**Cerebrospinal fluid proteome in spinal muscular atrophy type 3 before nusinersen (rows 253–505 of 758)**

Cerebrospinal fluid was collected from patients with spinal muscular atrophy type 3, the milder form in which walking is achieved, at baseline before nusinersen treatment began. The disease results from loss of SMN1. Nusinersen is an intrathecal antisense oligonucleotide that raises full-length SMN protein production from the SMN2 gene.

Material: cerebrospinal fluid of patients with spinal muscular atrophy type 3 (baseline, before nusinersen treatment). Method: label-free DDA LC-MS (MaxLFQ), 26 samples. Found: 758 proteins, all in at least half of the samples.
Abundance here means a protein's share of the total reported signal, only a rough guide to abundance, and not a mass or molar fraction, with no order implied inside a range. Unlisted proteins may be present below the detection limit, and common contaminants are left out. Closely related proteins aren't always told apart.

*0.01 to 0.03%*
- ADAM22 [Q9P0K1]
- AGRN [O00468]
- ALDOC [P09972]
- ANG [P03950]
- ARMH4 [Q86TY3]
- ART3 [Q13508]
- ATP6AP2 [O75787]
- ATRN [O75882]
- AXL [P30530]
- B3GALNT1 [O75752]
- BPNT2 [Q9NX62]
- C1RL [Q9NZP8]
- C2orf42 [Q9NWW7]
- C5 [P01031]
- CADM2 [Q8N3J6]
- CALM3/CALM2/CALM1 [P0DP25]
- CANT1 [Q8WVQ1]
- CBLN1 [P23435]
- CBLN2 [Q8IUK8]
- CBLN3 [Q6UW01]
- CD163 [Q86VB7]
- CD99L2 [Q8TCZ2]
- CDH15 [P55291]
- CFHR2 [P36980]
- CLSTN3 [Q9BQT9]
- CNTFR [P26992]
- CNTNAP2 [Q9UHC6]
- COL3A1 [P02461]
- CPB2 [Q96IY4]
- CPQ [Q9Y646]
- CPVL [Q9H3G5]
- CSPG5 [O95196]
- CTBS [Q01459]
- CTSF [Q9UBX1]
- CTSH [P09668]
- CTSL [P07711]
- CTSZ [Q9UBR2]
- CYCS [P99999]
- DPP7 [Q9UHL4]
- ECM2 [O94769]
- EFNB2 [P52799]
- ENO2 [P09104]
- F10 [P00742]
- FAT2 [Q9NYQ8]
- FBLN2 [P98095]
- FBLN5 [Q9UBX5]
- FCGBP [Q9Y6R7]
- FETUB [Q9UGM5]
- FGFR1 [P11362]
- FGFR2 [P21802]
- FMOD [Q06828]
- FSTL4 [Q6MZW2]
- FUCA1 [P04066]
- GALNT2 [Q10471]
- GAP43 [P17677]
- GDA [Q9Y2T3]
- GGH [Q92820]
- GNPTG [Q9UJJ9]
- GOLIM4 [O00461]
- HEXA [P06865]
- HSPA5 [P11021]
- ICOSLG [O75144]
- IDS [P22304]
- IGFALS [P35858]
- IGHV3-49 [A0A0A0MS15]
- IGHV3-74/IGHV3-66 [A0A0B4J1X5]
- IGHV4-38-2 [P0DP08]
- IGHV5-10-1 [A0A0J9YXX1]
- IGHV5-51 [A0A0C4DH38]
- IGHV6-1 [A0A0B4J1U7]
- IGKV1-17 [P01599]
- IGKV1-5 [P01602]
- IGLV2-8 [P01709]
- IGLV3-9 [A0A075B6K5]
- IGLV7-46 [A0A075B6I9]
- IGLV8-61 [A0A075B6I0]
- IL6ST [P40189]
- KIAA1549L [Q6ZVL6]
- KLKB1 [P03952]
- L1CAM [P32004]
- LDHA [P00338]
- LRRC4B [Q9NT99]
- MAN1A1 [P33908]
- MAN2A2 [P49641]
- MDH1 [P40925]
- MEGF8 [Q7Z7M0]
- NECTIN1 [Q15223]
- NFASC [O94856]
- NID1 [P14543]
- NLGN4X [Q8N0W4]
- NPPC [P23582]
- NPTX2 [P47972]
- NTRK2 [Q16620]
- NUCB1 [Q02818]
- NXPH3 [O95157]
- OLFM1 [Q99784]
- OLFML3 [Q9NRN5]
- PARK7 [Q99497]
- PCMT1 [P22061]
- PCSK1 [P29120]
- PFN1 [P07737]
- PGK1 [P00558]
- PGLYRP2 [Q96PD5]
- PIK3IP1 [Q96FE7]
- PLXNB2 [O15031]
- PODXL2 [Q9NZ53]
- POMGNT1 [Q8WZA1]
- PON1 [P27169]
- PPIA [P62937]
- PPIB [P23284]
- PRELP [P51888]
- PRKCSH [P14314]
- PSAP [P07602]
- PTPRD [P23468]
- PTPRG [P23470]
- PTPRN [Q16849]
- PTPRN2 [Q92932]
- PTPRS [Q13332]
- PVR [P15151]
- QPCT [Q16769]
- QSOX1 [O00391]
- RARRES2 [Q99969]
- RNASE6 [Q93091]
- RNASET2 [O00584]
- ROBO1 [Q9Y6N7]
- SCG5 [P05408]
- SELENOP [P49908]
- SERPINA5 [P05154]
- SEZ6L2 [Q6UXD5]
- SH3BGRL3 [Q9H299]
- SHISA6 [Q6ZSJ9]
- SLC39A10 [Q9ULF5]
- SLIT1 [O75093]
- SLITRK1 [Q96PX8]
- SLITRK4 [Q8IW52]
- SPOCK1 [Q08629]
- SUSD5 [O60279]
- TCN2 [P20062]
- TGOLN2 [O43493]
- THBS4 [P35443]
- TIMP1 [P01033]
- TIMP2 [P16035]
- TMSB4X [P62328]
- TNFRSF21 [O75509]
- TPP1 [O14773]
- VASN [Q6EMK4]
- VCAM1 [P19320]
- VCAN [P13611]
- WFIKKN2 [Q8TEU8]

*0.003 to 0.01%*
- ADGRL1 [O94910]
- AEBP1 [Q8IUX7]
- APOC3 [P02656]
- APOL1 [O14791]
- ASAH1 [Q13510]
- B3GNT2 [Q9NY97]
- CALB1 [P05937]
- CAMK2A [Q9UQM7]
- CAMK2B [Q13554]
- CBLN4 [Q9NTU7]
- CCN3 [P48745]
- CD109 [Q6YHK3]
- CDH4 [P55283]
- CDH6 [P55285]
- CDH8 [P55286]
- CHAD [O15335]
- CLEC11A [Q9Y240]
- CNTN4 [Q8IWV2]
- COL6A3 [P12111]
- COLEC12 [Q5KU26]
- CSF1 [P09603]
- CTSB [P07858]
- CUL1 [Q13616]
- DBI [P07108]
- DDX24 [Q9GZR7]
- DPP6 [P42658]
- EFEMP2 [O95967]
- ENO1 [P06733]
- EPHA5 [P54756]
- FCGR3A [P08637]
- GALNT7 [Q86SF2]
- GAS6 [Q14393]
- GASK1B [Q6UWH4]
- GDI2 [P50395]
- GPC1 [P35052]
- GSTP1 [P09211]
- HEXB [P07686]
- HSPA13 [P48723]
- HSPA8 [P11142]
- HYOU1 [Q9Y4L1]
- ICAM2 [P13598]
- IGHV3-15 [A0A0B4J1V0]
- IGKV1-12/IGKV1D-12 [A0A0C4DH73]
- IGKV1-16 [P04430]
- IGLON5 [A6NGN9]
- IGLV1-51 [P01701]
- IGLV3-1 [P01715]
- IGLV3-10 [A0A075B6K4]
- IGLV3-19 [P01714]
- IGLV6-57 [P01721]
- ITM2B [Q9Y287]
- KIT [P10721]
- LAMB1 [P07942]
- LAMB2 [P55268]
- LAMC1 [P11047]
- LBP [P18428]
- LFNG [Q8NES3]
- LINGO1 [Q96FE5]
- LMAN1 [P49257]
- LRP1 [Q07954]
- LYVE1 [Q9Y5Y7]
- MAN2A1 [Q16706]
- MANBA [O00462]
- MFGE8 [Q08431]
- MGAT1 [P26572]
- MINPP1 [Q9UNW1]
- MMRN2 [Q9H8L6]
- MRC1 [P22897]
- NAXE [Q8NCW5]
- NID2 [Q14112]
- NRP1 [O14786]
- NTNG1 [Q9Y2I2]
- OAF [Q86UD1]
- PCDH1 [Q08174]
- PCDHGC5 [Q9Y5F6]
- PDIA3 [P30101]
- PGAM1 [P18669]
- PLD3 [Q8IV08]
- PRAP1 [Q96NZ9]
- PROC [P04070]
- PROCR [Q9UNN8]
- PRRT3 [Q5FWE3]
- PSMB3 [A0A087WUL2]
- PTPRR [Q15256]
- RGMA [Q96B86]
- RGMB [Q6NW40]
- RTN4R [Q9BZR6]
- S100B [P04271]
- SEMA4B [Q9NPR2]
- SEMA6D [Q8NFY4]
- SGCE [O43556]
- SIAE [Q9HAT2]
- SLITRK5 [O94991]
- SMOC1 [Q9H4F8]
- SNED1 [Q8TER0]
- SST [P61278]
- TGFBR3 [Q03167]
- TNXB [P22105]
- TREM2 [Q9NZC2]
- TXN [P10599]
- TYRO3 [Q06418]
- VSIG4 [Q9Y279]
- WBP2 [Q969T9]
- YWHAE [P62258]